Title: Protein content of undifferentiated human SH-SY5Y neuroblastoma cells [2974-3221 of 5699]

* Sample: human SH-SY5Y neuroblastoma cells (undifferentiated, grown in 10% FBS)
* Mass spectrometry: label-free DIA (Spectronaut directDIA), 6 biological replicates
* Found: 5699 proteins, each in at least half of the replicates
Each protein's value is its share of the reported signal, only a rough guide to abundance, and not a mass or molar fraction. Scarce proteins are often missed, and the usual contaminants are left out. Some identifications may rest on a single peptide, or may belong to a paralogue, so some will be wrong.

2974. MALSU1 Mitochondrial assembly of ribosomal large subunit protein 1 [32 ppm]
2975. NUMB Protein numb homolog [32 ppm]
2976. DLK1 Protein delta homolog 1 [32 ppm]
2977. CHMP3 Charged multivesicular body protein 3 [32 ppm]
2978. ZCCHC3 Zinc finger CCHC domain-containing protein 3 [32 ppm]
2979. REXO2 Oligoribonuclease, mitochondrial [32 ppm]
2980. COIL Coilin [32 ppm]
2981. KCTD15 BTB/POZ domain-containing protein KCTD15 [32 ppm]
2982. IK Protein Red [32 ppm]
2983. ARFGAP2 ADP-ribosylation factor GTPase-activating protein 2 [32 ppm]
2984. NFS1 Cysteine desulfurase [32 ppm]
2985. TPM2 Beta tropomyosin isoform [32 ppm]
2986. RBM5 RNA-binding protein 5 [32 ppm]
2987. ZC3H4 Zinc finger CCCH domain-containing protein 4 [32 ppm]
2988. SPR Sepiapterin reductase [32 ppm]
2989. ENOPH1 Enolase-phosphatase E1 [32 ppm]
2990. FAM98A Protein FAM98A [32 ppm]
2991. IGBP1 Immunoglobulin-binding protein 1 [32 ppm]
2992. TACC3 Transforming acidic coiled-coil-containing protein 3 [32 ppm]
2993. CDC42BPA Serine/threonine-protein kinase MRCK alpha [32 ppm]
2994. TIMP1 Metalloproteinase inhibitor 1 [32 ppm]
2995. TK1 Thymidine kinase, cytosolic [32 ppm]
2996. LRRC57 Leucine-rich repeat-containing protein 57 [32 ppm]
2997. ACSF3 Malonate--CoA ligase ACSF3, mitochondrial [32 ppm]
2998. MRPS11 Small ribosomal subunit protein uS11m [32 ppm]
2999. FXN Frataxin, mitochondrial [32 ppm]
3000. RRP12 RRP12-like protein [32 ppm]
3001. SERF2 Small EDRK-rich factor 2 [32 ppm]
3002. POLR3F DNA-directed RNA polymerase III subunit RPC6 [32 ppm]
3003. ZFPL1 Zinc finger protein-like 1 [32 ppm, found in 5 of 6]
3004. EFL1 Elongation factor-like GTPase 1 [32 ppm]
3005. CTTNBP2NL CTTNBP2 N-terminal-like protein [32 ppm]
3006. CHMP7 Charged multivesicular body protein 7 [32 ppm]
3007. POP7 Ribonuclease P protein subunit p20 [32 ppm]
3008. ARHGEF2 Rho guanine nucleotide exchange factor 2 [32 ppm]
3009. PPP2R5D Serine/threonine-protein phosphatase 2A 56 kDa regulatory subunit delta isoform [31 ppm]
3010. MLF2 Myeloid leukemia factor 2 [31 ppm]
3011. TRMT5 tRNA (guanine(37)-N(1))-methyltransferase [31 ppm]
3012. POLE3 DNA polymerase epsilon subunit 3 [31 ppm]
3013. DCHS1 Protocadherin-16 [31 ppm]
3014. BAZ1B Tyrosine-protein kinase BAZ1B [31 ppm]
3015. C5orf22 UPF0489 protein C5orf22 [31 ppm]
3016. CNOT7 CCR4-NOT transcription complex subunit 7 [31 ppm]
3017. RABGAP1 Rab GTPase-activating protein 1 [31 ppm]
3018. WDR4 tRNA (guanine-N(7)-)-methyltransferase non-catalytic subunit WDR4 [31 ppm]
3019. WDR45B WD repeat domain phosphoinositide-interacting protein 3 [31 ppm]
3020. EMC4 ER membrane protein complex subunit 4 [31 ppm]
3021. NIF3L1 NIF3-like protein 1 [31 ppm]
3022. SPPL2A Signal peptide peptidase-like 2A [31 ppm]
3023. ITGA1 Integrin alpha-1 [31 ppm]
3024. RPS6KA3 Ribosomal protein S6 kinase alpha-3 [31 ppm]
3025. GAK Cyclin-G-associated kinase [31 ppm]
3026. ATG101 Autophagy-related protein 101 [31 ppm]
3027. AFTPH Aftiphilin [31 ppm]
3028. PDK1 [Pyruvate dehydrogenase (acetyl-transferring)] kinase isozyme 1, mitochondrial [31 ppm]
3029. TOX4 TOX high mobility group box family member 4 [31 ppm]
3030. PUM2 Pumilio homolog 2 [31 ppm]
3031. TGM2 Protein-glutamine gamma-glutamyltransferase 2 [31 ppm]
3032. PTEN Phosphatidylinositol 3,4,5-trisphosphate 3-phosphatase and dual-specificity protein phosphatase PTEN [31 ppm]
3033. RAB10 Ras-related protein Rab-10 [31 ppm]
3034. CHD3 Chromodomain-helicase-DNA-binding protein 3 [31 ppm]
3035. RPH3A Rabphilin-3A [31 ppm]
3036. PLS1 Plastin-1 [31 ppm]
3037. FCAMR High affinity immunoglobulin alpha and immunoglobulin mu Fc receptor [31 ppm]
3038. MORC3 MORC family CW-type zinc finger protein 3 [31 ppm]
3039. ATP5MF-PTCD1 ATP5MF-PTCD1 readthrough [31 ppm]
3040. CRIPT Cysteine-rich PDZ-binding protein [31 ppm]
3041. PICK1 PRKCA-binding protein [31 ppm]
3042. C1orf122 Uncharacterized protein C1orf122 [31 ppm]
3043. HDAC6 Protein deacetylase HDAC6 [31 ppm]
3044. PTGES2 Prostaglandin E synthase 2 [31 ppm]
3045. CRTC1 CREB-regulated transcription coactivator 1 [31 ppm]
3046. RTL8C Retrotransposon Gag-like protein 8C [31 ppm]
3047. PPP1R18 Phostensin [31 ppm]
3048. ZC3H15 Zinc finger CCCH domain-containing protein 15 [31 ppm]
3049. SYNGR2 Synaptogyrin-2 [31 ppm]
3050. NT5C 5'(3')-deoxyribonucleotidase, cytosolic type [31 ppm]
3051. TOMM34 Mitochondrial import receptor subunit TOM34 [31 ppm]
3052. NELFE Negative elongation factor E [31 ppm]
3053. MFGE8 Lactadherin [31 ppm]
3054. MT-ND3 NADH-ubiquinone oxidoreductase chain 3 [31 ppm]
3055. SHPK Sedoheptulokinase [31 ppm]
3056. DCLK1 Serine/threonine-protein kinase DCLK1 [31 ppm]
3057. ATP6V0C V-type proton ATPase 16 kDa proteolipid subunit c [31 ppm]
3058. ZNHIT2 Zinc finger HIT domain-containing protein 2 [31 ppm]
3059. ILK Scaffold protein ILK [30 ppm]
3060. RPP25 Ribonuclease P protein subunit p25 [30 ppm]
3061. ANAPC16 Anaphase-promoting complex subunit 16 [30 ppm]
3062. SURF1 Surfeit locus protein 1 [30 ppm]
3063. STAMBP STAM-binding protein [30 ppm]
3064. COQ8A Atypical kinase COQ8A, mitochondrial [30 ppm]
3065. ZC3H11A Zinc finger CCCH domain-containing protein 11A [30 ppm]
3066. HMBOX1 Homeobox-containing protein 1 [30 ppm]
3067. ACTR10 Actin-related protein 10 [30 ppm]
3068. NAA25 N-alpha-acetyltransferase 25, NatB auxiliary subunit [30 ppm]
3069. AAMP Angio-associated migratory cell protein [30 ppm]
3070. NBAS NBAS subunit of NRZ tethering complex [30 ppm]
3071. RHOB Rho-related GTP-binding protein RhoB [30 ppm]
3072. PHKG2 Phosphorylase b kinase gamma catalytic chain, liver/testis isoform [30 ppm]
3073. NT5C2 Cytosolic purine 5'-nucleotidase [30 ppm]
3074. RB1 Retinoblastoma-associated protein [30 ppm]
3075. RAB6B Ras-related protein Rab-6B [30 ppm]
3076. PIP4K2B Phosphatidylinositol 5-phosphate 4-kinase type-2 beta [30 ppm]
3077. SHMT1 Serine hydroxymethyltransferase, cytosolic [30 ppm]
3078. POLR1B DNA-directed RNA polymerase I subunit RPA2 [30 ppm]
3079. TBK1 Serine/threonine-protein kinase TBK1 [30 ppm]
3080. NDUFV3 NADH dehydrogenase [ubiquinone] flavoprotein 3, mitochondrial [30 ppm]
3081. CNNM3 Metal transporter CNNM3 [30 ppm]
3082. FHL3 Four and a half LIM domains protein 3 [30 ppm]
3083. MMAB Corrinoid adenosyltransferase MMAB [30 ppm]
3084. SMARCD2 SWI/SNF-related matrix-associated actin-dependent regulator of chromatin subfamily D member 2 [30 ppm]
3085. ATP1B3 Sodium/potassium-transporting ATPase subunit beta-3 [30 ppm]
3086. SIX3/SIX6 Homeobox protein SIX3 [30 ppm]
3087. MGST2 Microsomal glutathione S-transferase 2 [30 ppm]
3088. LAMC1 Laminin subunit gamma-1 [30 ppm]
3089. CWC27 Spliceosome-associated protein CWC27 homolog [30 ppm]
3090. KAT7 Histone acetyltransferase KAT7 [30 ppm]
3091. XPO4 Exportin-4 [30 ppm]
3092. NDUFAF1 Complex I intermediate-associated protein 30, mitochondrial [30 ppm]
3093. APOE Apolipoprotein E [30 ppm]
3094. PTPN9 Tyrosine-protein phosphatase non-receptor type 9 [30 ppm]
3095. UBE2E2 Ubiquitin-conjugating enzyme E2 E2 [30 ppm]
3096. PRKD2 Serine/threonine-protein kinase D2 [30 ppm]
3097. PWP1 Periodic tryptophan protein 1 homolog [30 ppm]
3098. PCYOX1L Prenylcysteine oxidase 1-like [30 ppm]
3099. PBX2 Pre-B-cell leukemia transcription factor 2 [30 ppm]
3100. EPHB2 Ephrin type-B receptor 2 [30 ppm]
3101. SIRT5 NAD-dependent protein deacylase sirtuin-5, mitochondrial [30 ppm]
3102. AATF Protein AATF [30 ppm]
3103. MAPT Microtubule-associated protein [30 ppm]
3104. VAMP7 Vesicle-associated membrane protein 7 [30 ppm]
3105. CCS Copper chaperone for superoxide dismutase [30 ppm]
3106. CYC1 Cytochrome c1, heme protein, mitochondrial [30 ppm]
3107. TGOLN2 Trans-Golgi network integral membrane protein 2 [30 ppm]
3108. GLA Alpha-galactosidase A [30 ppm]
3109. SLC6A2 Sodium-dependent noradrenaline transporter [30 ppm]
3110. INTS9 Integrator complex subunit 9 [30 ppm]
3111. C1orf52 UPF0690 protein C1orf52 [30 ppm]
3112. MLH1 DNA mismatch repair protein Mlh1 [30 ppm]
3113. FBXO22 F-box only protein 22 [30 ppm]
3114. TRMT6 tRNA (adenine(58)-N(1))-methyltransferase non-catalytic subunit TRM6 [29 ppm]
3115. SPIN2A/SPIN2B Spindlin-2A [29 ppm]
3116. RAF1 RAF proto-oncogene serine/threonine-protein kinase [29 ppm]
3117. UNC119 Protein unc-119 homolog A [29 ppm]
3118. FAM177A1 Protein FAM177A1 [29 ppm]
3119. NQO1 NAD(P)H dehydrogenase [quinone] 1 [29 ppm]
3120. GINS4 DNA replication complex GINS protein SLD5 [29 ppm]
3121. PSME3IP1 PSME3-interacting protein [29 ppm]
3122. PIK3C3 Phosphatidylinositol 3-kinase catalytic subunit type 3 [29 ppm]
3123. ADD3 Gamma-adducin [29 ppm]
3124. DNAJB2 DnaJ homolog subfamily B member 2 [29 ppm]
3125. SRPRB Signal recognition particle receptor subunit beta [29 ppm]
3126. LSAMP Limbic system-associated membrane protein [29 ppm]
3127. NCAPH2 Condensin-2 complex subunit H2 [29 ppm]
3128. RAD18 E3 ubiquitin-protein ligase RAD18 [29 ppm]
3129. PLIN2 Perilipin-2 [29 ppm]
3130. GDAP1 Ganglioside-induced differentiation-associated protein 1 [29 ppm]
3131. ARSB Arylsulfatase B [29 ppm]
3132. FAM107B Protein FAM107B [29 ppm]
3133. GOLIM4 Golgi integral membrane protein 4 [29 ppm]
3134. VAPB Vesicle-associated membrane protein-associated protein B/C [29 ppm]
3135. TMEM97 Sigma intracellular receptor 2 [29 ppm]
3136. COA4 Cytochrome c oxidase assembly factor 4 homolog, mitochondrial [29 ppm]
3137. TOMM20 Mitochondrial import receptor subunit TOM20 homolog [29 ppm]
3138. IDH3G Isocitrate dehydrogenase [NAD] subunit gamma, mitochondrial [29 ppm]
3139. CMTR1 Cap-specific mRNA (nucleoside-2'-O-)-methyltransferase 1 [29 ppm]
3140. UAP1 UDP-N-acetylhexosamine pyrophosphorylase [29 ppm]
3141. BLVRB Flavin reductase (NADPH) [29 ppm]
3142. ERGIC1 Endoplasmic reticulum-Golgi intermediate compartment protein 1 [29 ppm]
3143. CETN2 Centrin-2 [29 ppm]
3144. NCOR1 Nuclear receptor corepressor 1 [29 ppm]
3145. EHD3 EH domain-containing protein 3 [29 ppm]
3146. NUDT9 ADP-ribose pyrophosphatase, mitochondrial [29 ppm]
3147. WDR91 WD repeat-containing protein 91 [29 ppm]
3148. CAAP1 Caspase activity and apoptosis inhibitor 1 [29 ppm]
3149. TMX1 Thioredoxin-related transmembrane protein 1 [29 ppm]
3150. YIPF4 Protein YIPF4 [29 ppm]
3151. PDCL Phosducin-like protein [29 ppm]
3152. ATAD3B ATPase family AAA domain-containing protein 3B [29 ppm]
3153. INPP4A Inositol polyphosphate-4-phosphatase type I A [29 ppm]
3154. HM13 Signal peptide peptidase [29 ppm]
3155. DNAAF5 Dynein axonemal assembly factor 5 [29 ppm]
3156. ISL1 Insulin gene enhancer protein ISL-1 [29 ppm]
3157. HDHD2 Haloacid dehalogenase-like hydrolase domain-containing protein 2 [29 ppm]
3158. RP2 Protein XRP2 [29 ppm]
3159. GSKIP GSK3B-interacting protein [29 ppm]
3160. HMOX2 Heme oxygenase 2 [29 ppm]
3161. POLD2 DNA polymerase delta subunit 2 [28 ppm]
3162. HIRA Protein HIRA [28 ppm]
3163. THOC2 THO complex subunit 2 [28 ppm]
3164. CHAF1B Chromatin assembly factor 1 subunit B [28 ppm]
3165. PPP1R2/PPP1R2B Protein phosphatase inhibitor 2 [28 ppm]
3166. HSP90AA4P Putative heat shock protein HSP 90-alpha A4 [28 ppm]
3167. NDUFB7 NADH dehydrogenase [ubiquinone] 1 beta subcomplex subunit 7 [28 ppm]
3168. ATG13 Autophagy-related protein 13 [28 ppm]
3169. CCDC85C Coiled-coil domain-containing protein 85C [28 ppm]
3170. STAG1 Cohesin subunit SA-1 [28 ppm]
3171. ELMO1 Engulfment and cell motility protein 1 [28 ppm]
3172. NT5DC1 5'-nucleotidase domain-containing protein 1 [28 ppm]
3173. NCK2 Cytoplasmic protein NCK2 [28 ppm]
3174. LRCH2 Leucine-rich repeat and calponin homology domain-containing protein 2 [28 ppm]
3175. EPS15 Epidermal growth factor receptor substrate 15 [28 ppm]
3176. VPS51 Vacuolar protein sorting-associated protein 51 homolog [28 ppm]
3177. KLHL7 Kelch-like protein 7 [28 ppm]
3178. SERPINB1 Leukocyte elastase inhibitor [28 ppm]
3179. GALE UDP-glucose 4-epimerase [28 ppm]
3180. WDHD1 WD repeat and HMG-box DNA-binding protein 1 [28 ppm]
3181. CD81 CD81 antigen [28 ppm]
3182. MEMO1 Protein MEMO1 [28 ppm]
3183. GPX7 Glutathione peroxidase 7 [28 ppm]
3184. CCDC71L Coiled-coil domain-containing protein 71L [28 ppm]
3185. DCTN5 Dynactin subunit 5 [28 ppm]
3186. PRPSAP1 Phosphoribosyl pyrophosphate synthase-associated protein 1 [28 ppm]
3187. MRPL42 Large ribosomal subunit protein mL42 [28 ppm]
3188. CCDC9 Coiled-coil domain-containing protein 9 [28 ppm]
3189. SMAD4 Mothers against decapentaplegic homolog 4 [28 ppm]
3190. NDRG1 Protein NDRG1 [28 ppm]
3191. STMN3 Stathmin-3 [28 ppm]
3192. IGSF8 Immunoglobulin superfamily member 8 [28 ppm]
3193. BCAT2 Branched-chain-amino-acid aminotransferase, mitochondrial [28 ppm]
3194. NDUFAF7 Protein arginine methyltransferase NDUFAF7, mitochondrial [28 ppm]
3195. ATP6V0A2 V-type proton ATPase 116 kDa subunit a 2 [28 ppm]
3196. GPALPP1 GPALPP motifs-containing protein 1 [28 ppm]
3197. DPH2 2-(3-amino-3-carboxypropyl)histidine synthase subunit 2 [28 ppm]
3198. PRPF3 U4/U6 small nuclear ribonucleoprotein Prp3 [28 ppm]
3199. PPP6R1 Serine/threonine-protein phosphatase 6 regulatory subunit 1 [28 ppm]
3200. USF2 Upstream stimulatory factor 2 [28 ppm]
3201. WDR44 WD repeat-containing protein 44 [28 ppm]
3202. CCZ1B/CCZ1 Vacuolar fusion protein CCZ1 homolog B [28 ppm]
3203. PDRG1 p53 and DNA damage-regulated protein 1 [28 ppm]
3204. YARS2 Tyrosine--tRNA ligase, mitochondrial [28 ppm]
3205. PDE6D Retinal rod rhodopsin-sensitive cGMP 3',5'-cyclic phosphodiesterase subunit delta [28 ppm]
3206. CCDC47 PAT complex subunit CCDC47 [28 ppm]
3207. CACNA2D2 Voltage-dependent calcium channel subunit alpha-2/delta-2 [28 ppm]
3208. HSD17B8 (3R)-3-hydroxyacyl-CoA dehydrogenase [27 ppm]
3209. RTCA RNA 3'-terminal phosphate cyclase [27 ppm]
3210. PNMA2 Paraneoplastic antigen Ma2 [27 ppm]
3211. RBM26 RNA-binding protein 26 [27 ppm]
3212. NPM3 Nucleoplasmin-3 [27 ppm]
3213. CBX8 Chromobox protein homolog 8 [27 ppm]
3214. TRIM27 Zinc finger protein RFP [27 ppm]
3215. HOOK3 Protein Hook homolog 3 [27 ppm]
3216. CPLX2 Complexin-2 [27 ppm]
3217. IPO11 Importin-11 [27 ppm]
3218. GBF1 Golgi-specific brefeldin A-resistance guanine nucleotide exchange factor 1 [27 ppm]
3219. NUBP2 Cytosolic Fe-S cluster assembly factor NUBP2 [27 ppm]
3220. ANKRD17 Ankyrin repeat domain-containing protein 17 [27 ppm]
3221. ESS2 Splicing factor ESS-2 homolog [27 ppm]